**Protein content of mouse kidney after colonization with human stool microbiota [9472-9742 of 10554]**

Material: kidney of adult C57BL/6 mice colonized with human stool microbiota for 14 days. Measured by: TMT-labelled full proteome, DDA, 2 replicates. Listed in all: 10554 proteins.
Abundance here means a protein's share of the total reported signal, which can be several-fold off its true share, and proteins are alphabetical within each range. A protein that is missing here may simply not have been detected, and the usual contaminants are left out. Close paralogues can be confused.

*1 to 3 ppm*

| symbol | protein id | protein name |
| --- | --- | --- |
| Actr6 | Q9D864 | Actin-related protein 6 |
| Adcy7 | P51829 | Adenylate cyclase type 7 |
| Adcyap1 | O70176 | Pituitary adenylate cyclase-activating polypeptide |
| Adra1a | P97718 | Alpha-1A adrenergic receptor |
| Ag2 | Q3UPL5 | Uncharacterized protein C11orf96 homolog |
| Agr2 | O88312 | Anterior gradient protein 2 homolog |
| Angptl2 | Q9R045 | Angiopoietin-related protein 2 |
| Ankrd50 | A6H6J9 | Ankyrin repeat domain 50 |
| Apoc4 | Q61268 | Apolipoprotein C-IV |
| Arhgap30 | Q640N3 | Rho GTPase-activating protein 30 |
| Armcx1 | Q9CX83 | Armadillo repeat-containing X-linked protein 1 |
| Armcx4 | E9PWM3 | Armadillo repeat-containing, X-linked 4 |
| Asb8 | Q91ZT9 | Ankyrin repeat and SOCS box protein 8 |
| Atp13a2 | Q9CTG6 | Polyamine-transporting ATPase 13A2 |
| B1ARW8 | B1ARW8 | Uncharacterized protein C1orf122 homolog |
| B3gat2 | P59270 | Galactosylgalactosylxylosylprotein 3-beta-glucuronosyltransferase 2 |
| B4galt7 | Q8R087 | Beta-1,4-galactosyltransferase 7 |
| Bcl11a | Q9QYE3 | BCL11 transcription factor A |
| Bicra | F8VPZ9 | BRD4-interacting chromatin-remodeling complex-associated protein |
| Brwd1 | Q921C3 | Bromodomain and WD repeat-containing protein 1 |
| Btbd7 | Q8CFE5 | BTB/POZ domain-containing protein 7 |
| Ca10 | P61215 | Carbonic anhydrase-related protein 10 |
| Capn6 | O35646 | Calpain-6 |
| Cdh23 | Q99PF4 | Cadherin-23 |
| Cdkn2aipnl | Q9D211 | CDKN2AIP N-terminal-like protein |
| Cdyl2 | Q9D5D8 | Chromodomain Y-like protein 2 |
| Cenpa | O35216 | Histone H3-like centromeric protein A |
| Cep78 | Q6IRU7 | Centrosomal protein of 78 kDa |
| Chd9 | Q8BYH8 | Chromodomain-helicase-DNA-binding protein 9 |
| Chic2 | Q9D9G3 | Cysteine-rich hydrophobic domain-containing protein 2 |
| Chml | Q9QZD5 | Rab proteins geranylgeranyltransferase component A 2 |
| Ckmt2 | Q6P8J7 | Creatine kinase S-type, mitochondrial |
| Cpeb1 | P70166 | Cytoplasmic polyadenylation element-binding protein 1 |
| Crhbp | Q60571 | Corticotropin-releasing factor-binding protein |
| Crocc2 | F6XLV1 | Ciliary rootlet coiled-coil protein 2 |
| Ctdsp2 | Q8BX07 | Carboxy-terminal domain RNA polymerase II polypeptide A small phosphatase 2 |
| Cthrc1 | Q9D1D6 | Collagen triple helix repeat-containing protein 1 |
| Cyb5rl | B1AS42 | NADH-cytochrome b5 reductase-like |
| Dffb | O54788 | DNA fragmentation factor subunit beta |
| Dpf3 | P58269 | Zinc finger protein DPF3 |
| Dusp12 | Q9D0T2 | Dual specificity protein phosphatase 12 |
| Dusp14 | Q9JLY7 | Dual specificity protein phosphatase 14 |
| Egr3 | P43300 | Early growth response protein 3 |
| Eif1ad19 | F6YNI8 | Eukaryotic translation initiation factor 4C |
| Epx | P49290 | Eosinophil peroxidase |
| Fa2h | Q5MPP0 | Fatty acid 2-hydroxylase |
| Fam135b | Q9DAI6 | Protein FAM135B |
| Fam20a | Q8CID3 | Pseudokinase FAM20A |
| Fam89b | Q9QUI1 | Leucine repeat adapter protein 25 |
| Fbxl19 | Q6PB97 | F-box/LRR-repeat protein 19 |
| Fgd1 | P52734 | FYVE, RhoGEF and PH domain-containing protein 1 |
| Flt3 | Q00342 | Receptor-type tyrosine-protein kinase FLT3 |
| Flywch2 | Q9CQE9 | FLYWCH family member 2 |
| Foxn3 | Q499D0 | Forkhead box protein N3 |
| Frem1 | Q684R7 | FRAS1-related extracellular matrix protein 1 |
| Frmd5 | Q6P5H6 | FERM domain-containing protein 5 |
| Gm11437 | Q5QR91 | Uncharacterized protein C17orf78 homolog |
| Gm50478 | A0A494BB10 | Predicted gene, 50478 |
| Gpbp1 | Q6NXH3 | Vasculin |
| Gpr37 | Q9QY42 | Prosaposin receptor GPR37 |
| Gpsm3 | Q3U1Z5 | G-protein-signaling modulator 3 |
| Gstcd | Q5RL51 | Glutathione S-transferase C-terminal domain-containing protein |
| Haus1 | Q8BHX1 | HAUS augmin-like complex subunit 1 |
| Haus3 | Q8QZX2 | HAUS augmin-like complex subunit 3 |
| Haus6 | Q6NV99 | HAUS augmin-like complex, subunit 6 |
| Hbp1 | Q8R316 | HMG box-containing protein 1 |
| Helq | Q2VPA6 | Helicase POLQ-like |
| Higd1a | Q9JLR9 | HIG1 domain family member 1A, mitochondrial |
| Ifi207 | E9Q3L4 | Interferon-activated gene 207 |
| Itgax | Q9QXH4 | Integrin alpha-X |
| Ivl | P48997 | Involucrin |
| Kat6a | Q8BZ21 | Histone acetyltransferase KAT6A |
| Kcnip1 | Q9JJ57 | A-type potassium channel modulatory protein KCNIP1 |
| Kcnj4 | P52189 | Inward rectifier potassium channel 4 |
| Kcnk10 | Q8BUW1 | Potassium channel subfamily K member 10 |
| Klhdc9 | Q3USL1 | Kelch domain-containing protein 9 |
| Klhl15 | A2AAX3 | Kelch-like protein 15 |
| Klhl7 | Q8BUL5 | Kelch-like protein 7 |
| Kmt2c | Q8BRH4 | Histone-lysine N-methyltransferase 2C |
| Kmt2e | Q3UG20 | Inactive histone-lysine N-methyltransferase 2E |
| Lbh | Q9CX60 | Protein LBH |
| Lin37 | Q9D8N6 | Protein lin-37 homolog |
| Lipc | P27656 | Hepatic triacylglycerol lipase |
| Loxl1 | P97873 | Lysyl oxidase homolog 1 |
| Lrrc3 | P59034 | Leucine-rich repeat-containing protein 3 |
| Lrrcc1 | Q69ZB0 | Leucine-rich repeat and coiled-coil domain-containing protein 1 |
| Map3k6 | Q9WTR2 | Mitogen-activated protein kinase kinase kinase 6 |
| Mettl5 | Q8K1A0 | rRNA N(6)-adenosine-methyltransferase METTL5 |
| Mfsd8 | Q8BH31 | Major facilitator superfamily domain-containing protein 8 |
| Mmp17 | Q9R0S3 | Matrix metalloproteinase-17 |
| Moap1 | Q9ERH6 | Modulator of apoptosis 1 |
| Mpo | P11247 | Myeloperoxidase |
| Mpped2 | Q9CZJ0 | Metallophosphoesterase MPPED2 |
| Mysm1 | Q69Z66 | Deubiquitinase MYSM1 |
| Nalcn | Q8BXR5 | Sodium leak channel NALCN |
| Narf | Q9CYQ7 | Nuclear prelamin A recognition factor |
| Ncapg2 | Q6DFV1 | Condensin-2 complex subunit G2 |
| Ndfip2 | Q91ZP6 | NEDD4 family-interacting protein 2 |
| Ndufaf8 | A2AMZ4 | NADH dehydrogenase [ubiquinone] 1 alpha subcomplex assembly factor 8 |
| Nek6 | Q9ES70 | Serine/threonine-protein kinase Nek6 |
| Nfkbie | O54910 | NF-kappa-B inhibitor epsilon |
| Nprl3 | Q8VIJ8 | GATOR1 complex protein NPRL3 |
| Ntaq1 | Q80WB5 | Protein N-terminal glutamine amidohydrolase |
| Nwd1 | A6H603 | NACHT domain- and WD repeat-containing protein 1 |
| Obsl1 | D3YYU8 | Obscurin-like protein 1 |
| Ovca2 | Q9D7E3 | Esterase OVCA2 |
| Pamr1 | Q8BU25 | Inactive serine protease PAMR1 |
| Papolg | Q6PCL9 | Poly(A) polymerase gamma |
| Parp2 | O88554 | Poly [ADP-ribose] polymerase 2 |
| Pde11a | P0C1Q2 | Dual 3',5'-cyclic-AMP and -GMP phosphodiesterase 11A |
| Plekha3 | Q9ERS4 | Pleckstrin homology domain-containing family A member 3 |
| Plpp4 | Q0VBU9 | Phospholipid phosphatase 4 |
| Pnoc | Q64387 | Prepronociceptin |
| Prmt6 | Q6NZB1 | Protein arginine N-methyltransferase 6 |
| Prss2 | P07146 | Anionic trypsin-2 |
| Pwwp3b | Q4VA55 | PWWP domain-containing DNA repair factor 3B |
| Rbms2 | Q8VC70 | RNA-binding motif, single-stranded-interacting protein 2 |
| Resf1 | Q5DTW7 | Retroelement silencing factor 1 |
| Rhbdl3 | P58873 | Rhomboid-related protein 3 |
| Rlig1 | Q8BHN7 | RNA ligase 1 |
| Rnf135 | Q9CWS1 | E3 ubiquitin-protein ligase RNF135 |
| Rsad2 | Q8CBB9 | S-adenosylmethionine-dependent nucleotide dehydratase RSAD2 |
| Rxylt1 | Q8VDX6 | Ribitol-5-phosphate xylosyltransferase 1 |
| Sash3 | Q8K352 | SAM and SH3 domain-containing protein 3 |
| Sema3e | P70275 | Semaphorin-3E |
| Senp1 | P59110 | Sentrin-specific protease 1 |
| Sh2b3 | O09039 | SH2B adapter protein 3 |
| Siah1a | P61092 | E3 ubiquitin-protein ligase SIAH1A |
| Siah2 | Q06986 | E3 ubiquitin-protein ligase SIAH2 |
| Slc35g1 | Q8BY79 | Solute carrier family 35 member G1 |
| Slc45a4 | Q0P5V9 | Solute carrier family 45 member 4 |
| Slc6a2 | O55192 | Sodium-dependent noradrenaline transporter |
| Smoc2 | Q8CD91 | SPARC-related modular calcium-binding protein 2 |
| Sntg2 | Q925E0 | Gamma-2-syntrophin |
| Socs6 | Q9JLY0 | Suppressor of cytokine signaling 6 |
| Sox13 | Q04891 | Transcription factor SOX-13 |
| Sox6 | P40645 | Transcription factor SOX-6 |
| Stard8 | Q8K031 | StAR-related lipid transfer protein 8 |
| Stk32a | Q8BGW6 | Serine/threonine-protein kinase 32A |
| Supt7l | Q9CZV5 | STAGA complex 65 subunit gamma |
| Tada3 | Q8R0L9 | Transcriptional adapter 3 |
| Tbkbp1 | A2A9T0 | TANK-binding kinase 1-binding protein 1 |
| Tctn2 | Q2MV57 | Tectonic-2 |
| Tent2 | Q91YI6 | Poly(A) RNA polymerase GLD2 |
| Tesk1 | O70146 | Dual specificity testis-specific protein kinase 1 |
| Thra | P63058 | Thyroid hormone receptor alpha |
| Tmco6 | Q8BQX5 | Transmembrane and coiled-coil domain-containing protein 6 |
| Tmem108 | Q8BHE4 | Transmembrane protein 108 |
| Tmem132d | Q76HP3 | Transmembrane protein 132D |
| Tmem139 | E9PX92 | Transmembrane protein 139 |
| Tmem179 | Q8BHH9 | Transmembrane protein 179 |
| Tmem198 | Q8BG75 | Transmembrane protein 198 |
| Tmem200b | D3Z0P8 | Transmembrane protein 200B |
| Tnfsf10 | P50592 | Tumor necrosis factor ligand superfamily member 10 |
| Tnip2 | Q99JG7 | TNFAIP3-interacting protein 2 |
| Trex1 | Q91XB0 | Three-prime repair exonuclease 1 |
| Trpt1 | Q8K3A2 | tRNA 2'-phosphotransferase 1 |
| Ubtd1 | Q91WB7 | Ubiquitin domain-containing protein 1 |
| Unc119 | Q9Z2R6 | Protein unc-119 homolog A |
| Usp28 | Q5I043 | Ubiquitin carboxyl-terminal hydrolase 28 |
| Usp42 | B2RQC2 | Ubiquitin carboxyl-terminal hydrolase 42 |
| Uty | P79457 | Histone demethylase UTY |
| Vamp3 | P63024 | Vesicle-associated membrane protein 3 |
| Vangl1 | Q80Z96 | Vang-like protein 1 |
| Vwa5b2 | Q3UR50 | von Willebrand factor A domain-containing protein 5B2 |
| Was | P70315 | Actin nucleation-promoting factor WAS |
| Ybey | Q8CAV0 | Endoribonuclease YbeY |
| Ydjc | Q14BV6 | Carbohydrate deacetylase |
| Yju2b | Q9D516 | Probable splicing factor YJU2B |
| Zcchc14 | Q8VIG0 | Zinc finger CCHC domain-containing protein 14 |
| Zfp141 | G3UY09 | Zinc finger protein 141 |
| Zfp266 | E9Q2S7 | Zinc finger protein 266 |
| Zfp871 | G5E905 | Zinc finger protein 871 |
| Zmiz2 | Q8CIE2 | Zinc finger MIZ domain-containing protein 2 |
| Znf414 | Q9DCK4 | Zinc finger protein 414 |
| Znf431 | E9QAG8 | Zinc finger protein 431 |
| Znf511 | Q6P0X2 | Zinc finger protein 511 |
| Zzz3 | Q6KAQ7 | ZZ-type zinc finger-containing protein 3 |

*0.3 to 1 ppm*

| gene name | accession | protein |
| --- | --- | --- |
| Adgra1 | Q8C4G9 | Adhesion G protein-coupled receptor A1 |
| Arhgap4 | B1AUY3 | Rho GTPase-activating protein 4 |
| Arhgef25 | Q9CWR0 | Rho guanine nucleotide exchange factor 25 |
| Arhgef38 | Q80VK6 | Rho guanine nucleotide exchange factor 38 |
| Art3 | Q8R2G4 | Ecto-ADP-ribosyltransferase 3 |
| Baalc | Q8VHV1 | Brain and acute leukemia cytoplasmic protein |
| Btbd10 | Q80X66 | BTB/POZ domain-containing protein 10 |
| Cables1 | Q9ESJ1 | CDK5 and ABL1 enzyme substrate 1 |
| Ccdc167 | Q9D162 | Coiled-coil domain-containing protein 167 |
| Ccdc39 | Q9D5Y1 | Coiled-coil domain-containing protein 39 |
| Cd180 | Q62192 | CD180 antigen |
| Chadl | E9Q7T7 | Chondroadherin-like protein |
| Chsy3 | Q5DTK1 | Chondroitin sulfate synthase 3 |
| Coprs | Q9CQ13 | Coordinator of PRMT5 and differentiation stimulator |
| Cox4i2 | Q91W29 | Cytochrome c oxidase subunit 4 isoform 2, mitochondrial |
| Ctnnbip1 | Q9JJN6 | Beta-catenin-interacting protein 1 |
| Cul7 | Q8VE73 | Cullin-7 |
| Eef1akmt4 | P0DPE0 | EEF1A lysine methyltransferase 4 |
| Ets1 | P27577 | Protein C-ets-1 |
| Fam13b | Q8K2H3 | Protein FAM13B |
| Fam222b | Q6P539 | Protein FAM222B |
| Fbrs | Q8R089 | Probable fibrosin-1 |
| Fbxw17 | Q8CFE8 | F-box and WD-40 domain protein 17 |
| Fbxw2 | Q60584 | F-box/WD repeat-containing protein 2 |
| Fbxw7 | Q8VBV4 | F-box/WD repeat-containing protein 7 |
| Foxp4 | Q9DBY0 | Forkhead box protein P4 |
| Fut11 | Q8BHC9 | GDP-fucose protein O-fucosyltransferase 4 |
| Gcnt4 | E9Q649 | Beta-1,3-galactosyl-O-glycosyl-glycoprotein beta-1,6-N-acetylglucosaminyltransferase 4 |
| Gm10358 | A0A1D5RLD8 | Glyceraldehyde-3-phosphate dehydrogenase |
| Gp1ba | O35930 | Platelet glycoprotein Ib alpha chain |
| Gsap | Q3TCV3 | Gamma-secretase-activating protein |
| Haus7 | Q8BKT8 | HAUS augmin-like complex subunit 7 |
| Heg1 | E9Q7X6 | Protein HEG homolog 1 |
| Hes6 | Q9JHE6 | Transcription cofactor HES-6 |
| Hpse | Q6YGZ1 | Heparanase |
| Ifrd1 | P19182 | Interferon-related developmental regulator 1 |
| Irf2 | P23906 | Interferon regulatory factor 2 |
| Itga4 | Q00651 | Integrin alpha-4 |
| Junb | P09450 | Transcription factor JunB |
| Kcnq1 | P97414 | Potassium voltage-gated channel subfamily KQT member 1 |
| Kel | Q9EQF2 | Kell blood group glycoprotein homolog |
| Kiaa1328 | Q6NZK5 | Protein hinderin |
| Klhdc10 | Q6PAR0 | Kelch domain-containing protein 10 |
| Kmt5c | Q6Q783 | Histone-lysine N-methyltransferase KMT5C |
| Magee2 | Q52KG3 | MAGE family member E2 |
| Mansc1 | Q9CR33 | MANSC domain-containing protein 1 |
| Map3k12 | Q60700 | Mitogen-activated protein kinase kinase kinase 12 |
| Mllt10 | O54826 | Protein AF-10 |
| Morn4 | Q6PGF2 | MORN repeat-containing protein 4 |
| Mospd3 | Q8BGG6 | Motile sperm domain-containing protein 3 |
| Mtf1 | Q07243 | Metal regulatory transcription factor 1 |
| Myo5c | E9Q1F5 | Myosin VC |
| Naa40 | Q8VE10 | N-alpha-acetyltransferase 40 |
| Naip2 | Q9QUK4 | Baculoviral IAP repeat-containing protein 1b |
| Nat1 | P50294 | Arylamine N-acetyltransferase 1 |
| Nckap5l | Q6GQX2 | Nck-associated protein 5-like |
| Nt5m | Q8VCE6 | 5'(3')-deoxyribonucleotidase, mitochondrial |
| Pabpc1l | A2A5N3 | Polyadenylate-binding protein 1-like |
| Panx1 | Q9JIP4 | Pannexin-1 |
| Pet100 | P0DJE0 | Protein PET100 homolog, mitochondrial |
| Pgap6 | Q9ESN3 | Post-GPI attachment to proteins factor 6 |
| Polr1g | Q76KJ5 | DNA-directed RNA polymerase I subunit RPA34 |
| Ppm1m | Q8BU27 | Protein phosphatase 1M |
| Q5XFZ0 | Q5XFZ0 | UPF0711 protein C18orf21 homolog |
| Rab27a | Q9ERI2 | Ras-related protein Rab-27A |
| Retnla | Q9EP95 | Resistin-like alpha |
| Rnd3 | P61588 | Rho-related GTP-binding protein RhoE |
| Rnf13 | O54965 | E3 ubiquitin-protein ligase RNF13 |
| Rragb | Q6NTA4 | Ras-related GTP-binding protein B |
| Rsph9 | Q9D9V4 | Radial spoke head protein 9 homolog |
| Rtp4 | Q9ER80 | Receptor-transporting protein 4 |
| Shh | Q62226 | Sonic hedgehog protein |
| Shisa8 | J3QNX5 | Protein shisa-8 |
| Slco1c1 | Q9ERB5 | Solute carrier organic anion transporter family member 1C1 |
| Slit1 | Q80TR4 | Slit homolog 1 protein |
| Ssna1 | Q9JJ94 | Microtubule nucleation factor SSNA1 |
| St7l | Q8K4P7 | Suppressor of tumorigenicity 7 protein-like |
| Supt3 | Q8BVY4 | SPT3, SAGA and STAGA complex component |
| Syt9 | Q9R0N9 | Synaptotagmin-9 |
| Tafazzin | Q91WF0 | Tafazzin |
| Tatdn2 | B7ZNL9 | TatD DNase domain-containing 2 |
| Thumpd2 | Q9CZB3 | U6 snRNA (guanine-N(2))-methyltransferase THUMPD2 |
| Tle1 | Q62440 | Transducin-like enhancer protein 1 |
| Tmem150a | Q91WN2 | Transmembrane protein 150A |
| Tpcn2 | Q8BWC0 | Two pore channel protein 2 |
| Trim62 | Q80V85 | E3 ubiquitin-protein ligase TRIM62 |
| Tstd2 | Q3U269 | Thiosulfate sulfurtransferase/rhodanese-like domain-containing protein 2 |
| Wnt5a | P22725 | Protein Wnt-5a |
| Zbed3 | Q9D0L1 | Zinc finger BED domain-containing protein 3 |
| Zbp1 | Q9QY24 | Z-DNA-binding protein 1 |
| Zdhhc9 | P59268 | Palmitoyltransferase ZDHHC9 |
| Zmynd10 | Q99ML0 | Zinc finger MYND domain-containing protein 10 |
| Znf672 | Q99LH4 | Zinc finger protein 672 |